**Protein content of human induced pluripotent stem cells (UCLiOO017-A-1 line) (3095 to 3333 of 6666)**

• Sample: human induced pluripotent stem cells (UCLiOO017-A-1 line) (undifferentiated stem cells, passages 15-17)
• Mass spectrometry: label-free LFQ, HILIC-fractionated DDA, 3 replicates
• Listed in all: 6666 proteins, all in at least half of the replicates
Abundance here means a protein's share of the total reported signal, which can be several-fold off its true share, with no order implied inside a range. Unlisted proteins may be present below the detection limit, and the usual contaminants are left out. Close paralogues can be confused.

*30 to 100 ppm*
• A0A1W2PRB8 (Cofactor required for Sp1 transcriptional activation subunit 6)
• AARS2
• ABCB7
• ADA
• ADPGK
• AGTPBP1
• AIDA
• AMPH
• ANO10
• AP3S1
• ARAP3
• ARIH1
• ARL6IP4
• ARPIN
• ATP2C1
• AUTS2
• AVEN
• BIN1
• BOD1
• BPHL
• C1GALT1
• C1orf226
• C6orf120
• CAPN5
• CCZ1B/CCZ1
• CD2BP2
• CFL2
• CHEK2
• CHKA
• CISD2
• CKS2
• CLN6
• CLPTM1
• CMIP
• CNOT4
• COA4
• COBL
• COPS7A
• COX6B1
• CRTAP
• CWC15
• CWF19L1
• DBT
• DCTD
• DENND10/DENND10P1
• DHRS7
• DNA2
• DRG2
• E9PSI1 (Transmembrane 9 superfamily member)
• EARS2
• EEF2K
• EEFSEC
• EHD3
• EIF2B2
• EIF4ENIF1
• EPB41L5
• ERCC3
• EXOSC3
• EXOSC4
• FAM133B
• FECH
• FHL1
• FKBP2
• FNBP4
• FOXO1
• GABARAPL2
• GALE
• GALM
• GATC
• GBE1
• GLI2
• GLS
• GNS
• GOLGA5
• GRB7
• GRK2
• GSPT2
• HAUS1
• HAUS8
• HERC1
• HIBADH
• HM13
• IGBP1
• ILKAP
• INTS2
• IQGAP3
• IQSEC1
• ISOC1
• KIF1C
• LCMT1
• LIN28B
• LOXL2
• LRRFIP2
• LSM3
• LUC7L
• LYPLAL1
• MAGED1
• MAP7D1
• MAPK3
• MAPRE2
• MBD3
• MCTS1
• MECP2
• MFF
• MMP15
• MNAT1
• MPHOSPH6
• MPHOSPH8
• MPZL1
• MRPL16
• MRPL2
• MRPL20
• MRPS15
• MRPS2
• MRPS25
• MRPS26
• MRPS30
• MYDGF
• NAA16
• NAGA
• NARS2
• NCAPG2
• NCOR1
• NDRG2
• NDRG3
• NDUFAF7
• NDUFS6
• NDUFV3
• NECTIN1
• NEPRO
• NFS1
• NKRF
• NOL10
• NOL8
• NTPCR
• OSBPL10
• OTUD6B
• PAK1IP1
• PAN3
• PAPOLG
• PAXIP1
• PDCD10
• PDGFRB
• PEX14
• PHF5A
• PI4K2A
• PIGT
• PIH1D1
• PIP4K2C
• PLBD2
• PMVK
• PNISR
• POLE3
• PON2
• PPIE
• PPP2R5E
• PPP6R1
• PSME3IP1
• PSMG4
• PTMA
• PTRHD1
• PUM2
• RAC1/RAC2
• RAD18
• RANBP9
• RBM19
• RBM5
• REXO4
• RHPN2
• RIC8A
• RIDA
• RMDN1
• RNF181
• RPF1
• RPL30
• RPS19BP1
• RRP36
• SCAF1
• SCLY
• SCML2
• SEPTIN11
• SETMAR
• SETX
• SH3GLB1
• SLMAP
• SMAP1
• SMG6
• SMN1
• SRBD1
• SRPRA
• STAMBP
• STK10
• STK38L
• STXBP3
• SUOX
• SURF2
• SYNJ2BP-COX16
• TACC2
• TAF6
• TAF7
• TAF8
• TAX1BP3
• TDP1
• TDRKH
• TERF2
• TFCP2
• THOC7
• TMEM205
• TOE1
• TOP3A
• TOX4
• TRAFD1
• TRAPPC11
• TRAPPC3
• TRAPPC4
• TSEN15
• TSPYL5
• TTI1
• TXN2
• TXNDC9
• UAP1
• UBAC2
• UBE3C
• UBXN4
• UBXN6
• USP13
• USP4
• VIPAS39
• VPS26B
• VPS33A
• VPS45
• VTI1B
• WASHC4
• WASL
• WNK2
• YJU2
• ZNF121
• ZNF609
• ZNF830